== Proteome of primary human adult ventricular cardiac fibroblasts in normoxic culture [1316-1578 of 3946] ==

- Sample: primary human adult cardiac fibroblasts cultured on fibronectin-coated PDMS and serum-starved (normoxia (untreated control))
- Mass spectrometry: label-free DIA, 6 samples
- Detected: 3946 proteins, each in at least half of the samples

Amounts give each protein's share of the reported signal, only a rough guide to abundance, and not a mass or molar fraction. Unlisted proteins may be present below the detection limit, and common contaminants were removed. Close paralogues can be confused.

- GLIPR2 | 97 ppm
- ACOT9 | 97 ppm
- PITPNB | 97 ppm
- MAP1A | 97 ppm
- SCFD1 | 97 ppm
- RRAGA | 97 ppm
- GATD3 | 97 ppm
- KTN1 | 97 ppm
- NUTF2 | 96 ppm
- LARS1 | 96 ppm
- PGM2 | 96 ppm
- RPS27L | 96 ppm
- OSTF1 | 96 ppm
- TM9SF4 | 96 ppm
- DAB2 | 96 ppm
- RTCA | 96 ppm
- MAP2K2 | 96 ppm
- LSS | 96 ppm
- STOML2 | 96 ppm
- SUCLA2 | 96 ppm
- RANBP6 | 96 ppm
- PALMD | 96 ppm
- BPNT1 | 96 ppm
- LSM4 | 95 ppm
- INA | 95 ppm
- CPT1A | 95 ppm
- PRPF31 | 95 ppm
- RCC1 | 95 ppm
- DDAH2 | 95 ppm
- RBM4B/RBM4 | 95 ppm
- ATG3 | 95 ppm
- ARMCX2 | 94 ppm
- TNC | 94 ppm
- FAF2 | 94 ppm
- BUB3 | 94 ppm
- QDPR | 94 ppm
- SNX9 | 94 ppm
- TOLLIP | 94 ppm
- NAXE | 93 ppm
- HIBADH | 93 ppm
- UGGT2/UGGT1 | 93 ppm
- DENR | 93 ppm
- EIF4G1 | 93 ppm
- SNTB2 | 93 ppm
- SNAP23 | 93 ppm
- PPP3CB/PPP3CA | 93 ppm
- NDUFB9 | 93 ppm
- CSDE1 | 93 ppm
- ALPL | 92 ppm
- CYGB | 92 ppm
- RPL36A/RPL36AL | 92 ppm
- GGCT | 92 ppm
- AIDA | 92 ppm
- SNX17 | 92 ppm
- DDB1 | 92 ppm
- BASP1 | 92 ppm
- AP1G1 | 92 ppm
- NDUFA4L2 | 92 ppm
- FDFT1 | 92 ppm
- RAB9A | 92 ppm
- UFC1 | 92 ppm
- ANP32B | 92 ppm
- ASL | 92 ppm
- ELOB | 92 ppm
- PSMD5 | 91 ppm
- DHX15 | 91 ppm
- LETM1 | 91 ppm
- CYC1 | 91 ppm
- DNM2 | 90 ppm
- GPD2 | 90 ppm
- CDH11 | 90 ppm
- PACSIN2 | 90 ppm
- STK24 | 90 ppm
- GPX1 | 90 ppm
- PCYT1A | 90 ppm
- FDXR | 90 ppm
- UAP1 | 90 ppm
- ATP6V1D | 90 ppm
- SLC1A5 | 90 ppm
- NDUFS3 | 90 ppm
- SACM1L | 90 ppm
- TNPO1 | 90 ppm
- PACSIN3 | 90 ppm
- MVD | 89 ppm
- ECE1 | 89 ppm
- CASP3 | 89 ppm
- EEF1E1 | 89 ppm
- AFAP1 | 89 ppm
- ATAD3A | 89 ppm
- ABCE1 | 89 ppm
- ADA | 89 ppm
- CHMP2A | 89 ppm
- ATAD3B/ATAD3A | 89 ppm
- PON2 | 89 ppm
- SLC16A3 | 88 ppm
- PRKAG1 | 88 ppm
- STK10 | 88 ppm
- KCTD12 | 88 ppm
- SLC12A4 | 88 ppm
- GORASP2 | 88 ppm
- GSTM1 | 88 ppm
- GMPPB | 87 ppm
- GAA | 87 ppm
- MOB1B/MOB1A | 87 ppm
- ACADM | 87 ppm
- TMPO | 87 ppm
- ITM2B | 87 ppm
- IAH1 | 87 ppm
- SNRPD1 | 87 ppm
- GNPDA2 | 86 ppm
- LARP1 | 86 ppm
- CTNNB1 | 86 ppm
- PUF60 | 86 ppm
- CYBRD1 | 86 ppm
- DNAJA1 | 86 ppm
- FAM98A | 86 ppm
- GPX4 | 86 ppm
- PML | 86 ppm
- UBA6 | 86 ppm
- FARSB | 86 ppm
- IVD | 86 ppm
- GMFB | 86 ppm
- TOM1 | 85 ppm
- IGF2BP3 | 85 ppm
- CHCHD3 | 85 ppm
- FLOT2 | 85 ppm
- SEC63 | 85 ppm
- ATP6V1H | 85 ppm
- NOP58 | 85 ppm
- SMS | 85 ppm
- SETD7 | 84 ppm
- PBXIP1 | 84 ppm
- FXR1 | 84 ppm
- COL5A1 | 84 ppm
- NIT1 | 84 ppm
- EIF4E2 | 84 ppm
- IRGQ | 84 ppm
- TMSB4X | 84 ppm
- PDCD4 | 84 ppm
- CRYZ | 84 ppm
- LNPK | 84 ppm
- FAM98B | 84 ppm
- PURB | 84 ppm
- PRKACB | 83 ppm
- JUP | 83 ppm
- UACA | 83 ppm
- ATP6V1C1 | 83 ppm
- QSOX1 | 83 ppm
- DNAJC10 | 83 ppm
- GBP1 | 83 ppm
- ME1 | 83 ppm
- H2AZ1/H2AZ2 | 83 ppm
- PDCD5 | 83 ppm
- COBLL1 | 83 ppm
- DZIP1 | 83 ppm
- BCAM | 82 ppm
- COL5A2 | 82 ppm
- EFHD1 | 82 ppm
- POR | 82 ppm
- DHX9 | 82 ppm
- RAB32 | 82 ppm
- CCDC124 | 82 ppm
- DNM3 | 82 ppm
- RFTN1 | 82 ppm
- DHRS7 | 82 ppm
- NDUFB6 | 82 ppm
- LEMD2 | 82 ppm
- EMC3 | 81 ppm
- SEC23IP | 81 ppm
- VCAN | 81 ppm
- UBA2 | 81 ppm
- ACBD3 | 81 ppm
- PSMB9 | 81 ppm
- TRIM28 | 81 ppm
- TRPV2 | 81 ppm
- FAM3C | 80 ppm
- CHMP1B | 80 ppm
- COPS5 | 80 ppm
- ACOT2/ACOT1 | 80 ppm
- AZGP1 | 80 ppm
- SDHA | 80 ppm
- RALB | 80 ppm
- NDUFA10 | 80 ppm
- PCNP | 80 ppm
- ERAP2 | 80 ppm
- EIF3D | 80 ppm
- CMBL | 80 ppm
- ARHGAP17 | 80 ppm
- RBM8A | 80 ppm
- TCEA1 | 79 ppm
- NIPSNAP1 | 79 ppm
- CBX3 | 79 ppm
- ECHDC1 | 79 ppm
- MUC5AC | 79 ppm, detected in 5 of 6
- GNB2 | 79 ppm
- PTRH2 | 79 ppm
- CSE1L | 79 ppm
- SYNPO | 79 ppm
- UBXN1 | 79 ppm
- ZMPSTE24 | 79 ppm
- MINPP1 | 79 ppm
- PLXND1 | 79 ppm
- PRRC1 | 79 ppm
- RAB5B | 79 ppm
- PNPO | 79 ppm
- NDUFS4 | 79 ppm
- DDX19A/DDX19B | 78 ppm
- CAB39 | 78 ppm
- RAP2A/RAP2B/RAP2C | 78 ppm
- ARHGAP18 | 78 ppm
- ADRM1 | 78 ppm
- CPQ | 78 ppm
- RAP1GDS1 | 78 ppm
- PADI2 | 78 ppm
- STK39 | 78 ppm
- PRAF2 | 78 ppm
- NDUFS2 | 78 ppm
- SRP68 | 78 ppm
- PSMF1 | 78 ppm
- PSMB8 | 78 ppm
- GSTK1 | 78 ppm
- MAPRE3 | 77 ppm
- KPNA1 | 77 ppm
- COL4A2 | 77 ppm
- MAGED2 | 77 ppm
- DDX5 | 77 ppm
- TNS1 | 77 ppm
- LIMS3/LIMS4 | 77 ppm
- EIF2AK2 | 77 ppm
- AGFG1 | 77 ppm
- EEA1 | 77 ppm
- NT5C2 | 77 ppm
- COPS6 | 77 ppm
- NDUFS1 | 77 ppm
- DCTN1 | 77 ppm
- PPIH | 77 ppm
- PAFAH1B3 | 77 ppm
- TBL2 | 77 ppm
- NDUFA6 | 76 ppm
- ECH1 | 76 ppm
- PBDC1 | 76 ppm
- SDF2 | 76 ppm
- PPM1F | 76 ppm
- P3H4 | 76 ppm
- PSAP | 76 ppm
- NAGA | 76 ppm
- SRP72 | 75 ppm
- RAB5A | 75 ppm
- RTRAF | 75 ppm
- PLPBP | 75 ppm
- CTNNA2/CTNNA1 | 75 ppm
- OPTN | 75 ppm
- AP3S1 | 75 ppm
- ALAD | 75 ppm
- EPB41L1 | 75 ppm
- TSG101 | 75 ppm
- NUCB2 | 75 ppm
- RHOG | 75 ppm
- MAN2A1 | 75 ppm
- SEPTIN5 | 75 ppm
- CDH2 | 75 ppm
- CCDC50 | 74 ppm
- MBNL2/MBNL1 | 74 ppm